Title: MRPS9 (Mitochondrial ribosomal protein S9) in Chlorocebus sabaeus

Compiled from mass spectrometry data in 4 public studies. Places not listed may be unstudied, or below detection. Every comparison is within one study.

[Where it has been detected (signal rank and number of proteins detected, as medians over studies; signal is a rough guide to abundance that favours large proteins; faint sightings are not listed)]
- COS-7 cells: no. 1100 of 7900 (1 study)
- Vero E6 cells: no. 1400 of 5100 (2 studies, 320 to 2500)
- Vero E6 cells (Chlorocebus sabaeus with Severe acute respiratory syndrome coronavirus 2): no. 1700 of 4400 (3 studies, 230 to 2300)